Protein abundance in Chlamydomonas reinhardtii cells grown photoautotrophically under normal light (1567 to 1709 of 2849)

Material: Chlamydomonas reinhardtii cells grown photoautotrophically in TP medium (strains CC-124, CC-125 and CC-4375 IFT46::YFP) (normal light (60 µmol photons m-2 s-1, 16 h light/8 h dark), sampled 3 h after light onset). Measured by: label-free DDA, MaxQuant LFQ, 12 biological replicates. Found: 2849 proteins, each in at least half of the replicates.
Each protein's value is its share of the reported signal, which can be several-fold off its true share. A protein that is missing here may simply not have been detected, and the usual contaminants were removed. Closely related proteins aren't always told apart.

| gene name | description | amount (ppm) | found in |
| --- | --- | --- | --- |
| CHLRE_12g503650v5 | S-adenosyl-L-methionine-dependent methyltransferase___(1 of 1) PTHR10108//PTHR10108:SF894 - METHYLTRANSFERASE // SUBFAMILY NOT NAMED | 46 | 10/12 |
| CHLRE_11g467759v5 | Similar to AtTic21/PIC1___(1 of 2) PTHR34548//PTHR34548:SF2 - FAMILY NOT NAMED // PROTEIN TIC 21, CHLOROPLASTIC | 46 | 12/12 |
| CHLRE_01g038850v5 | (1 of 1) PTHR24012//PTHR24012:SF308 - FAMILY NOT NAMED // PROTEIN Y55F3AM.3, ISOFORM A | 46 | 12/12 |
| OASTL3 | O-acetylserine (Thiol)-lyase/cysteine synthase___(1 of 3) 2.5.1.47 - Cysteine synthase / OAS sulfhydrylase | 46 | 10/12 |
| FAP36 | Flagellar Associated Protein 36___(1 of 1) PTHR21532//PTHR21532:SF0 - PHOSPHODIESTERASE HL // COILED-COIL DOMAIN-CONTAINING PROTEIN 104 | 46 | 12/12 |
| CHLRE_13g586350v5 | Photolyase/cryptochrome alpha/beta domain-containing protein | 46 | 12/12 |
| CHLRE_01g051000v5 | Methyltransferase domain-containing protein | 45 | 12/12 |
| CHLRE_06g283200v5 | SET domain-containing protein | 45 | 12/12 |
| SEC31 | COP-II coat subunit___(1 of 1) K14005 - protein transport protein SEC31 (SEC31) | 45 | 12/12 |
| CHLRE_06g250450v5 | Sodium:bile acid symporter___(1 of 5) K14347 - solute carrier family 10 (sodium/bile acid cotransporter), member 7 (SLC10A7, P7) | 45 | 12/12 |
| GLC2B | Glucosidase IIb___(1 of 1) K08288 - protein kinase C substrate 80K-H (PRKCSH) | 45 | 12/12 |
| HEL34 | DEAD/DEAH box helicase___(1 of 1) PTHR24031//PTHR24031:SF301 - RNA HELICASE // ATP-DEPENDENT RNA HELICASE DDX18 | 45 | 10/12 |
| CGL74 | conserved expressed TPR repeat protein___(1 of 1) PTHR26312//PTHR26312:SF0 - FAMILY NOT NAMED // TETRATRICOPEPTIDE REPEAT PROTEIN 5 | 45 | 12/12 |
| rpoC2 | DNA-directed RNA polymerase subunit beta'' | 45 | 12/12 |
| CHLRE_16g674950v5 | Putative all-trans-retinol 13,14-reductase___(1 of 3) 5.2.1.13 - Prolycopene isomerase / CRTISO | 45 | 12/12 |
| PSY1 | Phytoene synthase___(1 of 1) K02291 - phytoene synthase (crtB) | 45 | 11/12 |
| CGL73 | expressed protein Conserved in the Green Lineage___(1 of 2) PF11833 - Protein of unknown function (DUF3353) (DUF3353) | 45 | 11/12 |
| ATX1 | copper chaperone___(1 of 1) K07213 - copper chaperone (ATOX1, ATX1, copZ) | 45 | 7/12 |
| CHLRE_07g313250v5 | (1 of 13) 3.6.3.25 - Sulfate-transporting ATPase | 45 | 12/12 |
| CHLRE_07g326800v5 | Serine/threonine protein phosphatase 5-like, catalytic subunit___(1 of 1) PTHR11668:SF21 - SERINE/THREONINE-PROTEIN PHOSPHATASE 5 | 45 | 12/12 |
| CHLRE_02g086600v5 | (1 of 8) PF12680 - SnoaL-like domain (SnoaL_2) | 45 | 10/12 |
| RPB5 | DNA-directed RNA polymerase II, 23 kDa polypeptide___(1 of 1) K03013 - DNA-directed RNA polymerases I, II, and III subunit RPABC1 (RPB5, POLR2E) | 45 | 12/12 |
| NTR1 | NADPH-dependent thioredoxin reductase, selenoprotein___(1 of 1) PTHR22912//PTHR22912:SF23 - DISULFIDE OXIDOREDUCTASE // THIOREDOXIN REDUCTASE 1 | 45 | 12/12 |
| SSS2 | soluble starch synthase II___(1 of 5) K00703 - starch synthase (E2.4.1.21, glgA) | 45 | 11/12 |
| ROC104 | Rhythm of Chloroplast 104___(1 of 55) 2.7.12.1 - Dual-specificity kinase | 44 | 11/12 |
| CHLRE_14g630400v5 | (1 of 1) 1.1.1.316 - L-galactose 1-dehydrogenase / L-galDH | 44 | 12/12 |
| TSC1 | Cysteinyl-tRNA synthetase___(1 of 1) PTHR10890//PTHR10890:SF3 - CYSTEINYL-TRNA SYNTHETASE // CYSTEINE--TRNA LIGASE, CYTOPLASMIC | 44 | 12/12 |
| CHLRE_07g314100v5 | (1 of 1) K14775 - ribosome biogenesis protein UTP30 (UTP30, RSL1D1) | 44 | 12/12 |
| CHLRE_02g143367v5 | //unknown protein// | 44 | 8/12 |
| CHLRE_17g738200v5 | (1 of 2) PF05239 - PRC-barrel domain (PRC) | 44 | 12/12 |
| PRPS21 | Chloroplast ribosomal protein S21 | 44 | 12/12 |
| PFK1 | Phosphofructokinase___(1 of 3) K00850 - 6-phosphofructokinase 1 (pfkA, PFK) | 44 | 10/12 |
| CHLRE_15g641600v5 | DUF2237 domain-containing protein | 44 | 12/12 |
| CHLRE_12g508250v5 | USP domain-containing protein | 44 | 12/12 |
| CHLRE_08g358531v5 | TLC domain-containing protein | 44 | 12/12 |
| ALD2 | Aldehyde dehydrogenase___(1 of 1) PTHR11699//PTHR11699:SF25 - ALDEHYDE DEHYDROGENASE-RELATED // ALDEHYDE DEHYDROGENASE-LIKE PROTEIN YHR039C-RELATED | 44 | 12/12 |
| CGL12 | Conserved in the Green Lineage___(1 of 5) PTHR10343 - 5-AMP-ACTIVATED PROTEIN KINASE , BETA SUBUNIT | 44 | 8/12 |
| MME5 | NADP malic enzyme___(1 of 1) KOG1257 - NADP+-dependent malic enzyme | 44 | 12/12 |
| CHLRE_06g281150v5 | //unknown protein// | 44 | 10/12 |
| CHLRE_01g042550v5 | (1 of 1) PTHR21573:SF0 - ER MEMBRANE PROTEIN COMPLEX SUBUNIT 1 | 44 | 12/12 |
| CHLRE_03g213313v5 | (1 of 2) K00059 - 3-oxoacyl- (fabG) | 44 | 8/12 |
| CHLRE_08g378750v5 | //unknown protein// | 44 | 12/12 |
| CHLRE_06g278169v5 | //unknown protein// | 44 | 12/12 |
| CHLRE_04g216100v5 | (1 of 1) 4.4.1.5 - Lactoylglutathione lyase / Methylglyoxalase | 44 | 11/12 |
| CPLD28 | Conserved in the Plant Lineage and Diatoms___(1 of 1) PTHR34051:SF2 - PROTEIN LOW PSII ACCUMULATION 3, CHLOROPLASTIC | 44 | 12/12 |
| CHLRE_06g257850v5 | Phosphoprotein phosphatase 2C-related___(1 of 2) PTHR12320//PTHR12320:SF7 - PROTEIN PHOSPHATASE 2C // PROTEIN PHOSPHATASE 2C 26-RELATED | 44 | 12/12 |
| rpoA | DNA-directed RNA polymerase subunit alpha | 44 | 12/12 |
| CHLRE_12g502200v5 | (1 of 1) K03240 - translation initiation factor eIF-2B subunit epsilon (EIF2B5) | 44 | 12/12 |
| PSBP2 | PsbP-like protein of thylakoid lumen___(1 of 1) PTHR31407//PTHR31407:SF3 - FAMILY NOT NAMED // PSBP DOMAIN-CONTAINING PROTEIN 2, CHLOROPLASTIC | 44 | 12/12 |
| CHLRE_02g111800v5 | //unknown protein// | 43 | 12/12 |
| CHLRE_16g683793v5 | (1 of 1) K14843 - pescadillo (PES1, NOP7) | 43 | 12/12 |
| CHLRE_06g308350v5 | Serine/threonine protein phosphatase 6 homolog, metallophosphoesterase___(1 of 1) K15498 - serine/threonine-protein phosphatase 6 catalytic subunit | 43 | 12/12 |
| CHLRE_13g566700v5 | (1 of 1) K11094 - U2 small nuclear ribonucleoprotein B (SNRPB2) | 43 | 12/12 |
| CHLRE_16g679600v5 | (1 of 1) K11092 - U2 small nuclear ribonucleoprotein A (SNRPA1) | 43 | 12/12 |
| TOB55 | subunit of 55 kDa of the the TOB complex___(1 of 2) K07277 - outer membrane protein insertion porin family (SAM50, TOB55, bamA) | 43 | 12/12 |
| CHLRE_06g278097v5 | putative mRNA export protein___(1 of 1) K14298 - mRNA export factor (RAE1, GLE2) | 43 | 12/12 |
| CHLRE_06g308450v5 | (1 of 1) PTHR35299:SF2 - RUBISCO ACCUMULATION FACTOR 1, CHLOROPLASTIC-RELATED | 43 | 12/12 |
| HRP5 | Hydroxyproline-rich glycoprotein | 43 | 12/12 |
| AOF8 | Flavin-containing amine oxidase___(1 of 2) 1.3.5.5 - 15-cis-phytoene desaturase / Plant-type phytoene desaturase | 43 | 10/12 |
| CHLRE_10g439550v5 | (1 of 3) PTHR23354 - NUCLEOLAR PROTEIN 7/ESTROGEN RECEPTOR COACTIVATOR-RELATED | 43 | 12/12 |
| RSP1 | Flagellar radial spoke protein 1 | 43 | 12/12 |
| CEP6 | Cysteine endopeptidase___(1 of 1) PTHR12411//PTHR12411:SF332 - CYSTEINE PROTEASE FAMILY C1-RELATED // SUBFAMILY NOT NAMED | 43 | 10/12 |
| CHLRE_08g368500v5 | (1 of 1) K14838 - nucleolar protein 15 (NOP15) | 43 | 12/12 |
| CHLRE_01g054800v5 | (1 of 1) PTHR23339//PTHR23339:SF54 - TYROSINE SPECIFIC PROTEIN PHOSPHATASE AND DUAL SPECIFICITY PROTEIN PHOSPHATASE // PALADIN | 43 | 12/12 |
| CHLRE_02g087600v5 | Uncharacterized protein | 43 | 12/12 |
| CHLRE_16g688550v5 | Uncharacterized protein | 43 | 12/12 |
| CHLRE_06g261500v5 | GST N-terminal domain-containing protein | 43 | 12/12 |
| CHLRE_05g244800v5 | Protein with predicted nucleoside-diphosphate-sugar epimerase activity___(1 of 1) PTHR13194:SF19 - NAD(P)-BINDING ROSSMANN-FOLD SUPERFAMILY PROTEIN | 43 | 12/12 |
| CGL27 | Conserved in the Green Lineage | 43 | 11/12 |
| APX2 | putative L-ascorbate peroxidase___(1 of 3) 1.11.1.11 - L-ascorbate peroxidase / Ascorbic acid peroxidase | 42 | 12/12 |
| CHLRE_12g551050v5 | (1 of 2) PTHR31802//PTHR31802:SF3 - FAMILY NOT NAMED // 32 KDA HEAT SHOCK PROTEIN | 42 | 10/12 |
| GDH1 | Glutamate dehydrogenase___(1 of 2) 1.4.1.3 | 42 | 11/12 |
| RSP6 | Flagellar radial spoke protein 6 | 42 | 12/12 |
| CPL9 | Conserved in the Plant Lineage___(1 of 4) PF03364 - Polyketide cyclase / dehydrase and lipid transport (Polyketide_cyc) | 42 | 11/12 |
| CHLRE_06g302700v5 | (1 of 1) PF00560//PF13516 - Leucine Rich Repeat (LRR_1) // Leucine Rich repeat (LRR_6) | 42 | 12/12 |
| CHLRE_08g372800v5 | Nuclear pre-mRNA splicing factor involved in polyadenylation, CPSF family___(1 of 1) K12830 - splicing factor 3B subunit 3 (SF3B3, SAP130, RSE1) | 42 | 12/12 |
| IFT80 | Intraflagellar transport protein 80___(1 of 1) PTHR24098:SF0 - OSEG5 | 42 | 12/12 |
| CGLD14 | Conserved in the Green Lineage and Diatoms___(1 of 1) PTHR31407//PTHR31407:SF17 - FAMILY NOT NAMED // PSBP DOMAIN-CONTAINING PROTEIN 3, CHLOROPLASTIC | 42 | 11/12 |
| INFB |  | 42 | 12/12 |
| CSE19 | Uncharacterized protein | 42 | 12/12 |
| CHLRE_16g668350v5 | (1 of 1) PF07889 - Protein of unknown function (DUF1664) (DUF1664) | 42 | 12/12 |
| CHLRE_13g579582v5 | (1 of 3) PTHR12526//PTHR12526:SF341 - GLYCOSYLTRANSFERASE // SUBFAMILY NOT NAMED | 42 | 12/12 |
| SRS6 | Serine/arginine-rich pre-mRNA splicing factor___(1 of 2) K12900 - FUS-interacting serine-arginine-rich protein 1 (FUSIP1) | 42 | 12/12 |
| CPLD47 | conserved expressed membrane protein___(1 of 1) PF11947 - Protein of unknown function (DUF3464) (DUF3464) | 42 | 7/12 |
| CHLRE_06g278167v5 | (1 of 1) PTHR21037//PTHR21037:SF2 - SIMILAR TO MITOCHONDRIAL RIBOSOMAL PROTEIN L14 // MCG15614 | 42 | 11/12 |
| CHLRE_04g221550v5 | FAD-dependent oxidoreductase___(1 of 3) 5.5.1.19 - Lycopene beta-cyclase | 42 | 12/12 |
| CHLRE_07g336850v5 | (1 of 1) KOG2633 - Hismacro and SEC14 domain-containing proteins | 42 | 11/12 |
| CHLRE_02g080350v5 | (1 of 1) K11836 - ubiquitin carboxyl-terminal hydrolase 5/13 | 42 | 12/12 |
| CHLRE_10g422000v5 | tRNA (guanine(26)-N(2))-dimethyltransferase | 42 | 12/12 |
| CHLRE_03g182950v5 | (1 of 1) K12820 - pre-mRNA-splicing factor ATP-dependent RNA helicase DHX15/PRP43 (DHX15, PRP43) | 41 | 12/12 |
| UROS1 | Uroporphyrinogen-III synthase___(1 of 1) 4.2.1.75 - Uroporphyrinogen-III synthase / Uroporphyrinogen-III cosynthetase | 41 | 12/12 |
| SYK1 | putative tRNA synthetase class II (D, K and N) family protein___(1 of 1) PTHR22594:SF4 - LYSINE--TRNA LIGASE-RELATED | 41 | 12/12 |
| CHLRE_04g221250v5 | (1 of 1) PF11378 - Protein of unknown function (DUF3181) (DUF3181) | 41 | 12/12 |
| CHLRE_07g321800v5 | //unknown protein// | 41 | 8/12 |
| CHLRE_06g278122v5 | (1 of 1) PTHR10504 - BACTERICIDAL PERMEABILITY-INCREASING BPI PROTEIN-RELATED | 41 | 12/12 |
| CHLRE_12g508050v5 | ARID domain-containing protein | 41 | 12/12 |
| CHLRE_12g554350v5 | //unknown protein// | 41 | 10/12 |
| CHLRE_08g368700v5 | SET domain-containing protein | 41 | 12/12 |
| CHLRE_03g190400v5 | //unknown protein// | 41 | 12/12 |
| ATP1B | Mitochondrial F1F0 ATP synthase, alpha subunit___(1 of 2) PTHR15184//PTHR15184:SF3 - ATP SYNTHASE // ATP SYNTHASE SUBUNIT ALPHA, MITOCHONDRIAL | 41 | 12/12 |
| PF20 | WD-repeat protein of flagellum central pair___(1 of 1) PTHR14604:SF3 - SPERM-ASSOCIATED ANTIGEN 16 PROTEIN | 41 | 11/12 |
| CHLRE_14g608800v5 | Short-chain dehydrogenase/reductase___(1 of 1) 1.1.1.294 - Chlorophyll(ide) b reductase / Chlorophyll b reductase | 41 | 12/12 |
| NUDC1 | Nuclear distribution/movement family protein___(1 of 2) KOG2265 - Nuclear distribution protein NUDC | 41 | 12/12 |
| CHLRE_01g063997v5 | (1 of 1) PTHR12854 - ATAXIN 2-RELATED | 41 | 9/12 |
| SECY1 | Preprotein translocase secY subunit___(1 of 1) PTHR10906//PTHR10906:SF9 - SECY/SEC61-ALPHA FAMILY MEMBER // PREPROTEIN TRANSLOCASE SUBUNIT SCY1, CHLOROPLASTIC | 41 | 10/12 |
| FAP208 | Ankyrin Repeat Flagellar Associated Protein 208___(1 of 1) K13118 - protein DGCR14 (DGCR14) | 41 | 12/12 |
| CHLRE_01g040300v5 | Catechol O-methyltransferase___(1 of 1) 2.1.1.6 - Catechol O-methyltransferase | 41 | 6/12 |
| PYM1 | Partner of Y14/RBM8A-MAGOH___(1 of 1) K14294 - partner of Y14 and mago (WIBG, PYM) | 40 | 12/12 |
| CHLRE_15g641000v5 | (1 of 1) KOG0864 - Ran-binding protein RANBP1 and related RanBD domain proteins | 40 | 12/12 |
| AKC4 | conserved expressed ABC-1 like kinase___(1 of 1) PTHR10566//PTHR10566:SF74 - CHAPERONE-ACTIVITY OF BC1 COMPLEX CABC1 -RELATED // ABC TRANSPORTER-LIKE | 40 | 12/12 |
| CHLRE_06g250950v5 | U2 snRNP auxiliary factor, small subunit___(1 of 1) K12836 - splicing factor U2AF 35 kDa subunit (U2AF1) | 40 | 11/12 |
| CHLRE_03g203800v5 | //unknown protein// | 40 | 12/12 |
| CHLRE_06g300750v5 | (1 of 1) K12874 - intron-binding protein aquarius (AQR) | 40 | 12/12 |
| PFP3 | Prefoldin molecular chaperone, subunit 1-related protein___(1 of 1) K09548 - prefoldin subunit 1 (PFDN1) | 40 | 12/12 |
| SQS1 | Squalene synthase___(1 of 1) 2.5.1.21 - Squalene synthase / Squalene synthetase | 40 | 11/12 |
| CHLRE_07g347100v5 | Putative sugar epimerase___(1 of 1) PTHR11122:SF11 - ALDOSE 1-EPIMERASE FAMILY PROTEIN-RELATED | 40 | 12/12 |
| CHLRE_09g394399v5 | (1 of 1) K14767 - U3 small nucleolar RNA-associated protein 3 (UTP3, SAS10) | 40 | 12/12 |
| DHC15 | Flagellar outer arm dynein heavy chain gamma___(1 of 1) PTHR10676//PTHR10676:SF35 - DYNEIN HEAVY CHAIN FAMILY PROTEIN // SUBFAMILY NOT NAMED | 40 | 12/12 |
| CHLRE_08g364700v5 | (1 of 2) KOG1457 - RNA binding protein (contains RRM repeats) | 40 | 12/12 |
| CHLRE_01g045100v5 | //unknown protein// | 40 | 6/12 |
| CHLRE_09g393136v5 | (1 of 1) PTHR22951 - CLATHRIN ASSEMBLY PROTEIN | 40 | 12/12 |
| CHLRE_06g278142v5 | (1 of 1) K14441 - ribosomal protein S12 methylthiotransferase | 40 | 12/12 |
| MSRA3 | Peptide methionine-S-sulfoxide reductase___(1 of 1) PTHR10173//PTHR10173:SF30 - METHIONINE SULFOXIDE REDUCTASE // SUBFAMILY NOT NAMED | 40 | 12/12 |
| LPA1 | Translation elongation factor EFG/EF2, LepA-related___(1 of 1) K03596 - GTP-binding protein LepA (lepA) | 40 | 12/12 |
| IPB3 | Importin beta, RAN-binding protein 7,8___(1 of 1) PTHR10997//PTHR10997:SF18 - IMPORTIN-7, 8, 11 // D-IMPORTIN 7/RANBP7 | 40 | 12/12 |
| CHLRE_07g320950v5 | (1 of 2) PTHR12321//PTHR12321:SF55 - CPG BINDING PROTEIN // PHD FINGER PROTEIN ALFIN-LIKE 4 | 40 | 11/12 |
| TRXH1 | Thioredoxin h2, cytosolic___(1 of 8) K03671 - thioredoxin 1 (trxA) | 39 | 9/12 |
| HEM2 | Ferrochelatase___(1 of 1) 4.99.1.1 - Ferrochelatase / Protoheme ferro-lyase | 39 | 10/12 |
| CHLRE_16g675958v5 | (1 of 2) PTHR10766//PTHR10766:SF49 - TRANSMEMBRANE 9 SUPERFAMILY PROTEIN // SUBFAMILY NOT NAMED | 39 | 11/12 |
| KIN13-1 | Kinesin motor protein___(1 of 1) K10393 - kinesin family member 2/24 (KIF2_24, MCAK) | 39 | 12/12 |
| CHLRE_09g396438v5 | //unknown protein// | 39 | 10/12 |
| CHLRE_07g329650v5 | (1 of 1) PTHR23004 - DOUBLECORTIN DOMAIN CONTAINING 2 | 39 | 12/12 |
| CHLRE_06g261750v5 | putative chloride channel___(1 of 10) PF01062 - Bestrophin, RFP-TM, chloride channel (Bestrophin) | 39 | 12/12 |
| DPR1 | dihydropicolinate (DAP) reductase___(1 of 2) 1.17.1.8 - 4-hydroxy-tetrahydrodipicolinate reductase / Dihydrodipicolinate reductase | 39 | 9/12 |
| CHLRE_05g246950v5 | //unknown protein// | 39 | 11/12 |
| CHLRE_03g193700v5 | (1 of 1) PTHR10992//PTHR10992:SF749 - ALPHA/BETA HYDROLASE FOLD-CONTAINING PROTEIN // SUBFAMILY NOT NAMED | 39 | 12/12 |
| CGL108 | Conserved in the Green Lineage___(1 of 1) PTHR12652//PTHR12652:SF10 - PEROXISOMAL BIOGENESIS FACTOR 11 // PEROXISOMAL MEMBRANE PROTEIN PMP27 | 39 | 7/12 |
| CHLRE_09g394510v5 | (1 of 19) PF00686 - Starch binding domain (CBM_20) | 39 | 12/12 |
| CHLRE_12g555550v5 | (1 of 1) K05768 - gelsolin (GSN) | 39 | 12/12 |
| CYN40 | Cyclophilin___(1 of 2) K05864 - peptidyl-prolyl isomerase D | 39 | 12/12 |
| INO1 | Myo-inositol-1-phosphate synthase___(1 of 1) 5.5.1.4 - Inositol-3-phosphate synthase / Myo-inositol-1-phosphate synthase | 39 | 12/12 |
| CGLD7 | conserved, expressed esterase / lipase / thioesterase family protein___(1 of 1) 3.1.1.2 - Arylesterase / Paraoxonase | 39 | 11/12 |
| CHLRE_14g611517v5 | (1 of 3) K07393 - putative glutathione S-transferase (ECM4) | 39 | 9/12 |